## Mus musculus Double-strand break repair protein MRE11 (Mre11) [Q61216]

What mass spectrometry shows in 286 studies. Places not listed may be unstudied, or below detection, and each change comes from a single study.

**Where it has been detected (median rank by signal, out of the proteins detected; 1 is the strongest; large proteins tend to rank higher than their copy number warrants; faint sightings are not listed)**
* KP-1 cells	no. 550 of 3600 (1 study)
* B16-F10 cells	no. 990 of 7400 (1 study)
* KPK cells	no. 810 of 3700 (1 study)
* lymph node T cells	no. 1200 of 7000 (1 study)
* Th17 cells	no. 1000 of 4600 (2 studies, 720 to 1400)
* MH22a cells	no. 1200 of 6300 (1 study)
* activated CD4+ T cells	no. 1100 of 4600 (2 studies, 800 to 1400)
* spermatocytes	no. 1400 of 7000 (1 study)
* spermatogonia	no. 1400 of 5900 (2 studies, 1200 to 1600)
* mini-oocytes	no. 1500 of 6000 (1 study)
* retinal progenitor cells	no. 1400 of 4700 (1 study)
* gastruloids	no. 1400 of 5000 (1 study)
* LM3 cells	no. 1600 of 5800 (1 study)
* preCFU-E bone marrow progenitors	no. 1400 of 4400 (1 study)
* Ba/F3 cells	no. 1500 of 4900 (3 studies, 1300 to 1900)
* CD4+ T cells	no. 1900 of 7100 (7 studies, 1500 to 3700)
* aorta	no. 1600 of 4800 (1 study)
* pluripotent stem cells	no. 1900 of 7000 (1 study)
* kidney medullary cells	no. 1500 of 4200 (1 study)
* AML cells	no. 1700 of 5600 (1 study)
* blood progenitor cells	no. 2100 of 8300 (1 study)
* cytotoxic T cells	no. 1900 of 6600 (5 studies, 730 to 2500)
* LLC cells	no. 1800 of 5500 (1 study)
* neural stem cells	no. 1900 of 6000 (2 studies, 1100 to 2700)
* B16 cells	no. 1900 of 5600 (1 study)
* T cells	no. 2000 of 6100 (3 studies, 1400 to 2300)
* preMegE bone marrow progenitors	no. 1600 of 4200 (1 study)
* Th2 cells	no. 2200 of 7200 (2 studies, 1900 to 2400)
* hepatoma cells	no. 2400 of 8600 (1 study)
* hematopoietic progenitor cells	no. 2100 of 6600 (1 study)
* mammary tumor cells	no. 1400 of 2700 (1 study)
* CD8+ T cells	no. 2200 of 6600 (13 studies, middle half 1900 to 2500)
* embryonic stem cells	no. 2000 of 5100 (22 studies, middle half 1600 to 2300)
* pre-B cells	no. 1500 of 3100 (1 study)
* lung adenocarcinoma cells	no. 2000 of 5500 (1 study)
* round spermatids	no. 2200 of 6100 (2 studies, 1800 to 2500)
* pancreatic cancer organoids	no. 2000 of 5100 (1 study)
* CLU177 cells	no. 1800 of 4100 (1 study)
* CGR8 cells	no. 2200 of 6000 (1 study)
* mIMCD-3 cells	no. 2000 of 5100 (2 studies, 1500 to 2600)
* bone marrow pro/pre-B cells	no. 1800 of 4200 (1 study)
* naive CD4+ T cells	no. 1900 of 4200 (2 studies, 1800 to 1900)
* activated splenocytes	no. 2100 of 5000 (1 study)
* head	no. 2200 of 5800 (1 study)
* GT1-7 cells	no. 1900 of 4200 (1 study)
* J774A.1 cells	no. 2300 of 5900 (1 study)
* immortalized bone marrow-derived macrophages	no. 2100 of 5100 (3 studies, 2000 to 2900)
* embryo head	no. 2600 of 7400 (1 study)
* muscle satellite cells	no. 1500 of 2700 (1 study)
* tenocytes	no. 2400 of 6200 (1 study)
* Pfa1 cells	no. 1900 of 4100 (1 study)
* Hoxb8 progenitor cells	no. 2100 of 4800 (1 study)
* activated B cells	no. 2700 of 7800 (2 studies, 2600 to 2800)
* IMG microglial cells	no. 2800 of 7700 (2 studies, 2400 to 3200)
* forearm bone	no. 2500 of 6400 (1 study)
* spleen B cells	no. 2400 of 5900 (2 studies, 2400 to 2500)
* femur	no. 2500 of 6200 (1 study)
* thymus	no. 2800 of 7900 (2 studies, 2600 to 3000)
* fetal liver HSPCs	no. 2000 of 3800 (1 study)
* pelvis	no. 2500 of 6100 (1 study)
* embryonic fibroblasts	no. 2600 of 6400 (20 studies, middle half 1800 to 2800)
* primary myoblasts	no. 2300 of 5000 (2 studies, 1900 to 2700)
* colon epithelial cells	no. 2700 of 6800 (3 studies, 2200 to 3600)
* B cells	no. 2500 of 6000 (1 study)
* small cell lung cancer cells	no. 2500 of 5700 (1 study)
* cancer-associated fibroblasts	no. 2400 of 5500 (1 study)
* colon epithelium (Mus musculus with Citrobacter rodentium)	no. 2600 of 6300 (1 study)
* T-cell blasts	no. 2100 of 4100 (1 study)
* NIH-3T3 cells	no. 2500 of 5800 (4 studies, 2300 to 3000)
* BMA3.1A7 cells	no. 2500 of 5500 (1 study)
* natural killer cells	no. 2300 of 4600 (2 studies, 2000 to 2500)
* C2C12 cells	no. 2700 of 6100 (2 studies, 2200 to 3200)
* bEnd.3 cells	no. 2500 of 5300 (2 studies, 2400 to 2600)
* jejunum	no. 3000 of 7600 (2 studies, 2700 to 3300)
* microglia	no. 2800 of 6700 (6 studies, 2400 to 5300)
* fibroblasts	no. 2400 of 4800 (1 study)
* heart	no. 2700 of 6200 (4 studies, 740 to 4500)
* forebrain	no. 3100 of 7600 (1 study)
* embryo	no. 2600 of 5400 (2 studies, 2300 to 2900)
* testis	no. 3100 of 7200 (5 studies, 2400 to 3600)
* RAW264.7 cells	no. 2600 of 5300 (3 studies, 2600 to 3000)
* neocortex	no. 2600 of 5100 (1 study)
* Pfa1 embryonic fibroblasts	no. 1900 of 2800 (1 study)
* hippocampus	no. 2800 of 6000 (3 studies, 1100 to 5900)
* calvaria	no. 2500 of 4600 (1 study)
* naive CD8+ T cells	no. 2500 of 4700 (2 studies, 1600 to 3400)
* spleen	no. 3200 of 7500 (9 studies, middle half 2800 to 3400)
* brown adipose tissue	no. 2700 of 5300 (2 studies, 2200 to 3200)
* N9 microglia	no. 2900 of 6300 (1 study)
* intestinal organoids	no. 2700 of 5300 (2 studies, 2400 to 3000)
* E0771 cells	no. 2900 of 6000 (1 study)
* blood basophils	no. 2300 of 3700 (1 study)
* MutuDC cells	no. 3000 of 6400 (1 study)
* muscle stem cells	no. 2900 of 5900 (2 studies, 2600 to 3100)
* bone marrow inflammatory monocytes	no. 3100 of 6700 (1 study)
* Hoxb8-derived macrophages	no. 2700 of 5100 (2 studies, 2700 to 2800)
* γδT17 cells	no. 3000 of 6100 (1 study)
* colon	no. 3500 of 8200 (4 studies, 1800 to 5000)
* calvarial osteoblasts	no. 2700 of 4800 (1 study)
* lineage-negative bone marrow cells	no. 2500 of 4000 (1 study)
* late 2-cell embryo	no. 2800 of 5200 (2 studies, 2600 to 3000)
* cardiac outflow tract	no. 3100 of 6200 (1 study)
* blastocyst	no. 2800 of 5200 (2 studies, 2800 to 2900)
* skin fibroblasts	no. 2900 of 5400 (1 study)
* full-grown oocytes	no. 2500 of 4200 (1 study)
* pancreatic cancer cells	no. 3300 of 7100 (1 study)
* BV-2 cells	no. 3100 of 6200 (3 studies, 2900 to 3700)
* glomeruli	no. 3900 of 9700 (1 study)
* NSC-34 cells	no. 3100 of 6300 (1 study)
* bone marrow-derived macrophages	no. 3200 of 6400 (4 studies, 2500 to 4500)
* glomerulus	no. 3400 of 7400 (2 studies, 2900 to 4000)
* mast cells	no. 3300 of 6600 (1 study)
* late 1-cell embryo	no. 2900 of 5200 (2 studies, 2900 to 3000)
* splenic red pulp macrophages	no. 3200 of 6400 (1 study)
* MII oocytes	no. 2900 of 5200 (2 studies, 2700 to 3200)
* Hepa 1-6 cells	no. 3600 of 7800 (1 study)
* spinal cord macrophages	no. 3700 of 8400 (1 study)
* lung fibroblasts	no. 3500 of 7100 (1 study)
* astrocytes	no. 3500 of 6800 (2 studies, 3400 to 3500)
* lung	no. 3900 of 8200 (6 studies, 2300 to 5600)
* pericytes	no. 3100 of 5000 (1 study)
* bone marrow monocytes	no. 2800 of 4100 (1 study)
* Neuro-2a cells	no. 3700 of 7200 (2 studies, 3400 to 4000)
* intestinal epithelial cells	no. 3700 of 7300 (1 study)
* retina	no. 3800 of 7300 (1 study)
* immortalized macrophages	no. 3100 of 4900 (1 study)
* diaphragm	no. 3500 of 6100 (1 study)
* neuroblastoma tumor	no. 4000 of 8200 (2 studies, 3900 to 4100)
* spinal cord neural stem cells	no. 3300 of 5400 (1 study)
* bone marrow	no. 3900 of 7600 (2 studies, 3600 to 4200)
* iKras PDAC cells	no. 3200 of 5100 (1 study)
* spinal cord stem cell cultures	no. 3900 of 7700 (1 study)
* cortical astrocytes	no. 3700 of 6500 (1 study)
* embryonic cerebral cortex	no. 3700 of 6200 (2 studies, 3500 to 3800)
* MEF cells	no. 3400 of 5100 (1 study)
* ovary	no. 3900 of 6900 (2 studies, 3600 to 4200)
* podocytes	no. 4100 of 7400 (1 study)
* dorsal root ganglion	no. 4500 of 8800 (2 studies, 4200 to 4800)
* hepatocytes	no. 4100 of 7100 (2 studies, 3800 to 4300)
* peritoneal macrophages	no. 4000 of 6800 (1 study)
* marginal zone B cells	no. 3400 of 4900 (1 study)
* splenic marginal zone B cells	no. 3400 of 4900 (1 study)
* MIN6 cells	no. 4500 of 8300 (1 study)
* liver sinusoidal endothelial cells	no. 4000 of 6500 (1 study)
* pancreatic epithelial cells	no. 3600 of 5400 (1 study)
* stomach	no. 4600 of 8000 (2 studies, 4100 to 5000)
* gonadal white adipocytes	no. 4400 of 7600 (1 study)
* preosteoclasts	no. 3800 of 5600 (1 study)
* blood myeloid cells	no. 4000 of 6000 (1 study)
* liver	no. 4600 of 7200 (13 studies, middle half 3300 to 4900)
* brain	no. 4800 of 8100 (4 studies, 3800 to 6200)
* large intestine	no. 4600 of 7300 (1 study)
* kidney	no. 4800 of 7900 (5 studies, 2700 to 5600)
* paw skin	no. 4500 of 6900 (2 studies, 4400 to 4700)
* kidney glomerulus	no. 5200 of 8800 (1 study)
* thoracic aorta	no. 5000 of 7900 (1 study)
* striatum	no. 5600 of 8800 (1 study)
* visceral adipose tissue	no. 5900 of 8700 (1 study)
* subcutaneous adipose tissue	no. 6100 of 8700 (1 study)

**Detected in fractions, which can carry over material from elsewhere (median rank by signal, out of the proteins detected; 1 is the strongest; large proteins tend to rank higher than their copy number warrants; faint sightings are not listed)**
* C2C12 cells, nucleus	no. 440 of 5800 (1 study)
* embryonic stem cells, nucleus	no. 720 of 4900 (2 studies, 600 to 840)
* leptotene/zygotene spermatocytes, chromatin	no. 440 of 1700 (1 study)
* embryonic stem cells, nuclear extract	no. 700 of 3200 (2 studies, 630 to 760)
* embryonic fibroblasts, chromatin gradient fraction 2	no. 560 of 1900 (1 study)
* gonadal white adipocytes, culture medium	no. 1100 of 6900 (1 study)
* embryonic stem cells, chromatin	no. 840 of 3500 (3 studies, 770 to 1500)
* early differentiated embryonic stem cells, chromatin	no. 1000 of 4200 (1 study)
* epiblast stem cells, chromatin	no. 1100 of 4000 (1 study)
* brain endothelial cells, extracellular vesicles	no. 1400 of 4900 (1 study)
* bone marrow, cytoplasm	no. 2000 of 8000 (1 study)
* bone marrow, membranes	no. 2400 of 8900 (1 study)

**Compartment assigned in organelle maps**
* nucleus	RAW264.7 cells

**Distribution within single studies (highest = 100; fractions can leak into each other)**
* blastocyst 100, late 1-cell embryo 78, late 2-cell embryo 77, MII oocytes 67, down to morula 44
* microglia 100, BV-2 cells 51, cultured microglia 14
* fractions of neural stem cells: nucleus 100, whole 23, cytosol 9
* fractions of 4T1 cells: small extracellular vesicles 100, large extracellular vesicles 80, 2800 g pellet 56, blebbisomes 46

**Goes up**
* DSS colitis day 80 vs healthy — decellularized extracellular matrix of colon from mice — 2.7× (n=5)
* epiblast-like cells (48 h differentiation) vs naive embryonic stem cells, both wild type — epiblast-like cells differentiated for 48 h from mouse J1 embryonic stem cells vs naive mouse J1 embryonic stem cells cultured in 2i/LIF — 1.5× (n=3)
* CCl4 vs olive oil control — liver of male C57BL/6 mice — 1.3× (n=3)
* liver-specific Lonp1 knockout vs wild type — liver of mice — 2.3× (n=3)
* APP NL-G-F knock-in vs wild type, 12 months old — CD11b-positive microglia isolated from cerebrum of mice — 1.6× (n=3)
* 4F mini-oocytes (day 21) vs in vivo fully grown oocytes — oocyte-like cells (mini-oocytes) induced in culture from mouse embryonic stem cells vs fully grown oocytes collected from ovaries of mice — 4.1× (n=3)
* 8F mini-oocytes (day 21) vs in vivo fully grown oocytes — oocyte-like cells (mini-oocytes) induced in culture from mouse embryonic stem cells vs fully grown oocytes collected from ovaries of mice — 2.2× (n=3)
* 24 h 2D culture of primary hepatocytes vs whole liver — primary hepatocytes isolated from liver of adult male C57BL/6NTac mice and 2D-cultured vs liver of adult male C57BL/6NTac mice — quantified only in Cultured 24 h (n=8)
* Pkp2 conditional knockout vs control — right ventricle of mice — 1.8× (n=5)

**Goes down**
* Compound 27 Elovl1 inhibitor (7 days) vs vehicle — membrane fraction of bone marrow cells from INR leukemic mice co-cultured with bone marrow endothelial cells — 2.1× (n=3)
* 4 weeks vs 1 week of age — brain of C57BL/6J mice — 1.9× (n=9)
* medium from Atg7 knockout adipocytes vs medium from wild type adipocytes, both on high-fat diet — medium conditioned for 24 h by gonadal white adipose tissue adipocytes from high-fat-diet-fed mice — 3.1× (n=4)
* Alpk3 W1538X mutant (control AAV9) vs wild type — hearts of adult C57BL/6J mice — 3.8× (n=5)
* day 4 neutrophils vs day 0 progenitors, control cells — neutrophils differentiated from mouse Hoxb8 cells for 4 days vs mouse Hoxb8 cell-derived progenitors, before differentiation — 1.7× (n=3)
* Pam3CSK4 priming then transfected Kdo2-lipid A vs untreated — immortalized bone-marrow-derived macrophages from mice — 1.7× (n=3)
* Pam3CSK4 priming then transfected lipid IVa vs untreated — immortalized bone-marrow-derived macrophages from mice — 1.7× (n=3)
* differentiated enterocyte-like state (Wnt inhibition with IWP-2) vs crypt-like state (Wnt stimulation with CHIR99021) — mini-gut organoids grown from mouse Lgr5+ intestinal stem cells in Matrigel — 1.7× (n=3)
* differentiated (Wnt inhibition, IWP-2) vs crypt-like (Wnt stimulation, CHIR99021) — mini-gut organoids grown in Matrigel from mouse Lgr5+ intestinal stem cells — 1.7× (n=3)
* 4 weeks vs 1 week of age — kidney of C57BL/6J mice — 1.6× (n=10)
* 4 weeks vs 1 week of age — liver of C57BL/6J mice — 1.5× (n=10)
* P0 vs E17 — neocortex lysate of CD-1 mice — 1.6× (n=3)
* postnatal day 5 vs day 2 — oocytes isolated from mouse ovaries — 2.6× (n=6)
* postnatal day 10 vs day 5 — oocytes isolated from mouse ovaries — 1.5× (n=6)
* ERK inhibitor (24 h) vs DMSO — primary myoblasts isolated from mouse gastrocnemius muscle and expanded in culture — 2.7× (n=3)
* 4 weeks vs 1 week of age — spleen of C57BL/6J mice — 1.5× (n=10)

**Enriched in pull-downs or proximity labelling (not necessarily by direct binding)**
* FLAG-C18ORF25 pull-down vs FLAG-GFP alone, basal state — anti-FLAG pull-downs from mouse C2C12 myotubes expressing FLAG-C18ORF25 vs anti-FLAG pull-downs from mouse C2C12 myotubes expressing FLAG-GFP — 4.1× (n=4)
* EdU pulse vs DMSO control, harvested immediately — streptavidin pull-downs of EdU-labelled DNA-bound proteins from murine polyomavirus-infected C57 mouse embryonic fibroblasts — 12× (n=5)
* full-length ZFP57-TurboID pull-down vs TurboID alone — streptavidin pull-downs of biotinylated proteins from nuclei of mouse embryonic stem cells — 2.1× (n=4)
* anti-α1 IP vs anti-Gria2/3 control IP — immunoprecipitates from mouse hippocampus extract — quantified only in Hc α1 IP (n=4)
* MCM2-TurboID pull-down vs control — streptavidin pull-downs of biotinylated proteins from S-phase synchronized mouse NIH3T3 cells — quantified only in MCM2 (n=2)
* POLE3-TurboID pull-down vs control — streptavidin pull-downs of biotinylated proteins from S-phase synchronized mouse NIH3T3 cells — quantified only in POLE3 (n=2)
* anti-α1 IP vs anti-Gria2/3 control IP — immunoprecipitates from mouse olfactory bulb extract — quantified only in OB α1 IP (n=4)

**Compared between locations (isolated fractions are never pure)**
* dorsal spinal cord vs dorsal root ganglia — Mus musculus — 3× lower (n=6)
* liver vs brain — Mus musculus — 1.4× higher (n=2)
* lung vs liver, ZT7 — Mus musculus nuclear extract — 2× lower (n=3)
* nucleus vs whole cell input — mouse neural stem cells — 4.4× higher (n=4)
* nucleus vs cytosol — mouse neural stem cells — 11× higher (n=4)
* exosomes vs parental cell lysate — Mus musculus T-cell blasts — 81× lower (n=3)
* TIS vs parental cell lysate — Mus musculus T-cell blasts — 7.6× lower (n=3)
* exosomes vs parental cell lysate — Mus musculus T-cell blasts — 5.7× lower (n=3)

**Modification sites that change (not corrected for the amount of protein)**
* S2 phosphorylation (Q61216): ruxolitinib and EPO vs EPO alone, wild-type JAK2 — mouse Ba/F3 pro-B cells expressing JAK2 — 1.6× lower (n=4)
* S2 phosphorylation (Q61216): etoposide (0.5 µM, 4 h) vs untreated — mouse embryonic stem cells grown in SILAC medium — 2.1× higher (n=2)
* S558 phosphorylation (Q61216): Ybx1 shRNA knockdown vs non-targeting shRNA — mouse Ba/F3 pro-B cells expressing JAK2 V617F — 1.7× higher (n=4)
* S674 phosphorylation (Q61216): 1-NM-PP1 vs DMSO pretreatment, both with 4OHT induction — Erk1-knockout, Erk2-null mouse embryonic stem cells expressing analogue-sensitive Erk2 Q103A and inducible cRAF-ErT2 — 3× lower (n=3)
* S674 phosphorylation (Q61216): norepinephrine (30 min) vs untreated — isolated pancreatic islets of mice — 1.4× lower (n=3)